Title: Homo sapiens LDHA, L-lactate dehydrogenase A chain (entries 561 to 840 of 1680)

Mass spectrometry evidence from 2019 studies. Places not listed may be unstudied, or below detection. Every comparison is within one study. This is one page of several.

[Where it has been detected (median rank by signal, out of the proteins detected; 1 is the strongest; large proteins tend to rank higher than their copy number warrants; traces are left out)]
SCC-25 cells | #76 of 3300 (1 study)
H1792 cells | #72 of 2900 (1 study)
ventricular zone | #68 of 2600 (1 study)
EBC-1 cells | #94 of 5000 (2 studies, 82 to 110)
cancer cell lines | #110 of 6900 (2 studies, 50 to 170)
QH cells | #80 of 3500 (1 study)
AC16 cells (Homo sapiens with Severe acute respiratory syndrome coronavirus 2) | #89 of 4400 (1 study)
colon goblet cells | #110 of 6800 (1 study)
sensorimotor cortex | #77 of 3200 (1 study)
MKL-1 cells (Homo sapiens with Merkel cell polyomavirus) | #85 of 3900 (1 study)
adrenal medulla | #67 of 2400 (1 study)
ascending colon | #65 of 2300 (1 study)
synovial membrane | #110 of 7000 (1 study)
MNT-1 cells | #100 of 5800 (2 studies, 59 to 150)
HGEK-16 gingival keratinocytes (Homo sapiens with Aggregatibacter actinomycetemcomitans) | #79 of 3300 (1 study)
OSU-CLL cells | #40 of 840 (1 study)
MDA-MB-435 cells | #62 of 2000 (1 study)
embryonic stem cells | #120 of 7100 (6 studies, 66 to 450)
skull | #90 of 4200 (2 studies, 68 to 110)
dentate gyrus | #97 of 4900 (1 study)
tonsil | #84 of 3600 (2 studies, 59 to 110)
induced pluripotent stem cells | #110 of 6700 (19 studies, middle half 58 to 230)
Hs 578T cells | #100 of 5600 (2 studies, 93 to 120)
mammary epithelial and breast cancer cell lines | #92 of 4300 (1 study)
prostate cancer cells | #94 of 4500 (4 studies, 35 to 140)
meninges | #74 of 2800 (2 studies, 60 to 88)
blood platelets | #72 of 2600 (4 studies, 61 to 170)
SK-N-SH cells (Homo sapiens with West Nile virus) | #80 of 3200 (1 study)
BT-549 cells | #110 of 5900 (4 studies, 33 to 150)
premotor cortex | #86 of 3700 (1 study)
intermediate monocytes | #91 of 4100 (1 study)
high-grade glioma | #84 of 3500 (2 studies, 55 to 110)
HGEK-16 gingival keratinocytes | #79 of 3100 (1 study)
naive B cells | #82 of 3300 (2 studies, 68 to 96)
endometrial stromal cells | #51 of 1300 (1 study)
Ishikawa cells | #110 of 5400 (2 studies, 20 to 190)
monocyte-derived mature dendritic cells (Homo sapiens with Human alphaherpesvirus 1) | #90 of 3900 (1 study)
breast tumor | #82 of 3200 (9 studies, middle half 47 to 110)
muscle-tendon tissue | #79 of 3000 (1 study)
substantia nigra | #82 of 3200 (4 studies, 28 to 130)
blastocyst | #110 of 5800 (1 study)
BT-20 cells | #110 of 6000 (2 studies, 35 to 190)
SW1710 cells | #75 of 2500 (1 study)
gingival crevicular fluid (Homo sapiens with microbial community) | #74 of 2500 (1 study)
monocyte-derived mature dendritic cells (Homo sapiens with Human alphaherpesvirus 2) | #93 of 3900 (1 study)
T2 cells | #100 of 4700 (1 study)
SW480 and SW620 cells | #91 of 3700 (1 study)
HCA2 fibroblasts | #67 of 2000 (1 study)
right atrial appendage | #95 of 3900 (1 study)
tear fluid | #70 of 2100 (8 studies, middle half 67 to 78)
HGEK-16 gingival keratinocytes (Homo sapiens with Aggregatibacter aphrophilus) | #88 of 3300 (1 study)
SK-N-SH cells | #88 of 3300 (1 study)
TIG-3 cells | #120 of 6700 (1 study)
fibroblasts (Homo sapiens with Murine respirovirus) | #130 of 7300 (1 study)
glioblastoma tumor | #86 of 3100 (1 study)
skin mast cells | #83 of 2900 (1 study)
RC-K8 cells | #140 of 7800 (1 study)
distal colon | #61 of 1600 (1 study)
small intestine epithelium | #46 of 890 (1 study)
NCI-H929 cells | #140 of 8500 (1 study)
ReN-derived astrocytes | #75 of 2300 (1 study)
vertebra bone marrow | #120 of 5400 (1 study)
colon submucosa/wall | #87 of 3000 (1 study)
JJN-3 cells | #150 of 8400 (1 study)
AMO-1 cells | #100 of 3900 (2 studies, 38 to 160)
iPSC-derived cardiomyocytes | #110 of 4600 (8 studies, middle half 68 to 170)
colon mucosa | #98 of 3700 (4 studies, 69 to 120)
medulla oblongata | #87 of 2900 (1 study)
differentiated neural progenitor cells | #120 of 5900 (1 study)
esophageal epithelium | #81 of 2500 (1 study)
umbilical cord blood | #76 of 2200 (1 study)
hepatocytes | #97 of 3500 (7 studies, 41 to 160)
ocular surface | #66 of 1600 (1 study)
SF188 cells | #87 of 2800 (1 study)
colon | #87 of 2700 (11 studies, middle half 72 to 130)
proximal colon | #66 of 1600 (1 study)
right ventricle myocardium | #86 of 2600 (1 study)
valve interstitial cells | #150 of 7600 (1 study)
KM12 cells | #120 of 5500 (2 studies, 91 to 160)
meningioma | #55 of 1100 (3 studies, 21 to 88)
endometrium | #110 of 4000 (1 study)
ML-2 cells | #130 of 5800 (1 study)
NCI-H1650 cells | #99 of 3300 (1 study)
BPH1 cells | #68 of 1600 (1 study)
WM-266-4 cells | #85 of 2500 (1 study)
platelets | #96 of 3100 (7 studies, 41 to 310)
RD cells (Homo sapiens with Enterovirus A71) | #88 of 2600 (1 study)
giant cell tumor of bone cells | #140 of 7000 (1 study)
iPSC-derived neurons | #140 of 6800 (6 studies, 57 to 1400)
mature scar | #65 of 1400 (1 study)
olfactory mucosa | #100 of 3300 (1 study)
OCI-Ly1 cells | #160 of 7900 (1 study)
WM989-A6-G3 cells | #30 of 280 (1 study)
esophagus | #94 of 2800 (6 studies, 22 to 240)
outer annulus fibrosus | #70 of 1500 (1 study)
SK-N-SH cells (Homo sapiens with Japanese encephalitis virus) | #100 of 3200 (1 study)
C3A cells | #110 of 3400 (1 study)
Hep3B2.1-7 cells | #150 of 6600 (1 study)
lung | #100 of 3100 (11 studies, middle half 73 to 170)
anus | #93 of 2600 (1 study)
type 1 skeletal muscle fibers | #80 of 1900 (1 study)
iris | #97 of 2800 (1 study)
Huh7 cells (Homo sapiens with Zika virus) | #79 of 1800 (1 study)
kidney organoids | #120 of 3800 (2 studies, 64 to 170)
iPSC-derived astrocytes | #160 of 6900 (2 studies, 82 to 230)
epidermis | #72 of 1400 (6 studies, 25 to 250)
kidney cortex | #130 of 4600 (2 studies, 76 to 180)
CD4+ T cells | #99 of 2700 (5 studies, 33 to 190)
Huh7 cells (Homo sapiens with Dengue virus) | #82 of 1800 (1 study)
HFFF2 cells | #160 of 6700 (1 study)
iPSC-derived microglia | #130 of 4800 (4 studies, 21 to 200)
aortic smooth muscle cells | #140 of 5300 (1 study)
PANC-1 and stellate cell co-culture | #91 of 2200 (1 study)
adipose tissue mast cells | #110 of 3000 (1 study)
acute myeloid leukemia cells | #130 of 4300 (1 study)
cerebral organoids | #140 of 5400 (9 studies, middle half 75 to 190)
HFFF2 cells (Homo sapiens with Human betaherpesvirus 5) | #160 of 6800 (1 study)
iPSC-derived endothelial cells | #160 of 6700 (1 study)
skeletal muscle organoids | #60 of 920 (1 study)
duodenum | #72 of 1300 (2 studies, 59 to 86)
tear fluid and conjunctival cells | #66 of 1100 (1 study)
carotid atherosclerotic plaque | #110 of 3000 (2 studies, 61 to 160)
pancreatic duct-like organoids | #140 of 5200 (2 studies, 120 to 160)
medulloblastoma | #180 of 7700 (2 studies, 100 to 250)
macrophages | #120 of 3600 (2 studies, 75 to 170)
sweat | #62 of 920 (2 studies, 58 to 66)
white blood cells | #94 of 2100 (2 studies, 52 to 140)
Huh7 cells (Homo sapiens with Poliovirus) | #87 of 1800 (1 study)
sperm | #100 of 2600 (9 studies, middle half 79 to 160)
arterial media | #54 of 670 (1 study)
Huh7 cells (Homo sapiens with MERS coronavirus) | #180 of 6900 (1 study)
honeycomb cyst airway | #130 of 3500 (1 study)
occipital cortex | #130 of 3800 (1 study)
tumor-associated macrophages | #150 of 4700 (2 studies, 45 to 250)
neuroblastoma cells | #85 of 1600 (3 studies, 39 to 1500)
prefrontal cortex | #87 of 1600 (3 studies, 63 to 230)
ileal surface epithelium | #70 of 1100 (1 study)
glioblastoma stem cells | #120 of 2900 (2 studies, 40 to 190)
pancreatic stroma | #97 of 2000 (1 study)
left ventricle | #150 of 5000 (3 studies, 140 to 220)
skin | #93 of 1800 (16 studies, middle half 67 to 140)
white matter | #100 of 2000 (6 studies, 52 to 220)
diffuse intrinsic pontine glioma cells | #120 of 2600 (1 study)
ACH-3P cells | #120 of 2600 (1 study)
olfactory neuroepithelial cells | #120 of 2900 (1 study)
iPS cells | #130 of 3400 (5 studies, 51 to 370)
monocyte-derived macrophages | #130 of 3400 (11 studies, middle half 68 to 160)
MUTZ-3 cells | #150 of 4200 (1 study)
parietal cortex | #140 of 3700 (1 study)
RH36 cells | #150 of 4300 (1 study)
IMR-90 cells | #200 of 7500 (1 study)
fibroblastic foci | #110 of 2000 (2 studies, 92 to 120)
liver spheroids | #140 of 3700 (2 studies, 71 to 220)
SK-N-SH cells (Homo sapiens with Severe acute respiratory syndrome coronavirus 2) | #160 of 4600 (1 study)
left atrium | #180 of 5300 (1 study)
seminal vesicle | #100 of 1800 (1 study)
OVCAR-3 cells | #210 of 7300 (3 studies, 38 to 300)
HK-2 cells | #170 of 4600 (2 studies, 96 to 240)
carotid artery | #86 of 1200 (2 studies, 62 to 110)
thrombus | #100 of 1800 (2 studies, 44 to 160)
inner annulus fibrosus | #77 of 970 (1 study)
telencephalic organoids | #190 of 5900 (1 study)
breast | #130 of 2600 (5 studies, 74 to 240)
nucleus pulposus | #72 of 830 (1 study)
differentiated SH-SY5Y cells | #91 of 1300 (1 study)
femoral artery | #150 of 3600 (1 study)
pancreas | #150 of 3600 (6 studies, 75 to 260)
tumor | #200 of 6200 (1 study)
HFFF-TERT fibroblasts (Homo sapiens with Human betaherpesvirus 5) | #210 of 7000 (2 studies, 150 to 280)
nasal mucosa | #120 of 2400 (2 studies, 77 to 170)
left ventricle myocardium | #130 of 2700 (3 studies, 26 to 470)
pancreatic neuroendocrine neoplasm | #210 of 7000 (1 study)
adrenal gland | #200 of 6300 (3 studies, 71 to 250)
skin dermal-epidermal junction | #78 of 920 (1 study)
Huh7 cells (Homo sapiens with Severe acute respiratory syndrome coronavirus 2) | #200 of 5900 (2 studies, 160 to 230)
451Lu cells | #160 of 4000 (1 study)
lung alveoli | #110 of 1700 (1 study)
mural thrombus | #110 of 1700 (1 study)
leukocytes | #77 of 880 (1 study)
KMS-34 cells | #180 of 4700 (1 study)
myocardium | #140 of 2800 (1 study)
sonicate fluid | #110 of 1900 (2 studies, 100 to 120)
urothelial tumor cells | #160 of 3700 (1 study)
heart | #140 of 2800 (5 studies, 91 to 240)
appendix | #120 of 2000 (1 study)
NP/inner annulus fibrosus | #83 of 990 (1 study)
internal thoracic artery endothelial cells | #140 of 3000 (1 study)
bone marrow plasma cells | #190 of 4900 (2 studies, 140 to 230)
Patu-T cells | #140 of 2800 (1 study)
temporal lobe | #160 of 3800 (1 study)
LNCaP-abl cells | #120 of 1900 (1 study)
iPSC-derived cardiomyocyte differentiation culture | #180 of 4400 (1 study)
VM-Cub-1 cells | #130 of 2400 (1 study)
wound fluid | #75 of 750 (1 study)
oral squamous cell carcinoma tissue | #120 of 1700 (1 study)
right atrium | #200 of 5200 (2 studies, 150 to 250)
NCM460 cells | #100 of 1300 (1 study)
spinal cord | #81 of 820 (1 study)
kidney | #150 of 2700 (10 studies, middle half 90 to 220)
hippocampus | #180 of 4100 (4 studies, 110 to 2000)
ovary | #170 of 3600 (2 studies, 160 to 190)
iPSC-derived neural cells | #270 of 8300 (1 study)
metastatic pancreatic ductal adenocarcinoma tumor | #250 of 7000 (1 study)
nasal epithelium ALI culture (Homo sapiens with Severe acute respiratory syndrome coronavirus 2) | #190 of 4300 (1 study)
placenta | #120 of 1600 (3 studies, 41 to 220)
Purkinje cells | #170 of 3400 (1 study)
drain fluid | #120 of 1500 (1 study)
upper respiratory tract swabs (Homo sapiens with Severe acute respiratory syndrome coronavirus 2) | #110 of 1200 (1 study)
intracellular in epithelial cells (Pseudomonas aeruginosa with Homo sapiens) | #200 of 4200 (1 study)
nasal epithelium ALI culture | #200 of 4300 (1 study)
neural retina | #88 of 810 (1 study)
NCI-H660 cells | #300 of 9500 (1 study)
cervix | #67 of 460 (1 study)
lymph node perfusate | #120 of 1500 (1 study)
HCT-15 cells | #240 of 5900 (2 studies, 16 to 470)
peripheral nerve | #67 of 450 (1 study)
circulating osteoprogenitor cells | #170 of 2900 (1 study)
hepatic progenitor cells | #180 of 3400 (1 study)
dorsal subventricular zone | #89 of 770 (1 study)
MCF7 and T47D cells | #280 of 7400 (1 study)
bone marrow-derived mesenchymal stromal cells | #82 of 650 (1 study)
liver perfusate | #42 of 170 (1 study)
medial ganglionic eminence | #89 of 760 (1 study)
endothelial cells | #170 of 2700 (2 studies, 150 to 180)
uterine fluid | #160 of 2400 (1 study)
MKN45 cells | #160 of 2400 (1 study)
C-28/I2 cells | #200 of 3800 (1 study)
exocrine pancreas | #250 of 5800 (2 studies, 140 to 360)
myospheres | #160 of 2500 (1 study)
seminal plasma | #95 of 780 (1 study)
MCF7-TR cells | #120 of 1300 (1 study)
epiretinal membrane | #120 of 1200 (1 study)
melanoma tumor | #180 of 2700 (1 study)
thyroid | #150 of 1900 (3 studies, 110 to 210)
iPSC-derived skeletal muscle cells | #120 of 1200 (1 study)
epithelium overlying fibroblastic foci | #170 of 2500 (1 study)
neurons | #260 of 5800 (1 study)
lateral ganglionic eminence | #97 of 770 (1 study)
cerebellar cortex | #120 of 1100 (2 studies, 69 to 170)
NUGC-4 cells | #170 of 2300 (1 study)
umbilical artery | #79 of 500 (1 study)
bile duct | #190 of 2800 (2 studies, 110 to 260)
glomeruli | #88 of 610 (4 studies, 59 to 110)
hepatocyte-like cells | #200 of 3300 (1 study)
intracranial artery | #74 of 420 (1 study)
sputum | #110 of 960 (5 studies, 49 to 240)
cerebellar white matter | #110 of 890 (1 study)
abdominal aorta | #91 of 600 (1 study)
placental villi (Homo sapiens with Zika virus) | #210 of 3200 (1 study)
prostate | #190 of 2500 (5 studies, 91 to 290)
PEO1 cells | #300 of 6300 (1 study)
VL-17A cells | #290 of 6100 (1 study)
gingiva | #140 of 1400 (1 study)
breast cell lines | #180 of 2300 (1 study)
nasal secretions | #140 of 1400 (1 study)
striatum | #110 of 840 (1 study)
tubulointerstitium | #140 of 1300 (1 study)
CHP-212 cells | #170 of 1900 (1 study)
surgical drain fluid | #160 of 1700 (1 study)
subplate | #110 of 830 (1 study)
exocrine pancreas parenchyma | #200 of 2500 (1 study)
gingival crevicular fluid | #120 of 880 (1 study)
urothelial tumoroids | #240 of 3800 (1 study)
urinary bladder | #160 of 1600 (1 study)
saliva | #91 of 520 (15 studies, middle half 72 to 130)
astrocytes (Homo sapiens with Severe acute respiratory syndrome coronavirus 2) | #300 of 5600 (1 study)
double-positive cells | #300 of 5800 (1 study)
decidua | #180 of 1900 (1 study)
lymph node | #180 of 2000 (1 study)
saliva (microbial community with Homo sapiens) | #140 of 1100 (1 study)
cortical organoids | #280 of 4800 (5 studies, 35 to 1200)
pleura | #300 of 5500 (1 study)
inner limiting membrane | #110 of 670 (1 study)
motor cortex | #230 of 3000 (1 study)
glomerulus | #160 of 1400 (5 studies, 110 to 200)
adipose-derived mesenchymal stromal cells | #31 of 57 (1 study)
naive pluripotent stem cells | #270 of 4300 (1 study)
heart left ventricle | #260 of 4000 (4 studies, 230 to 350)
alveoli | #160 of 1400 (1 study)
kidney tubulointerstitium | #340 of 6800 (1 study)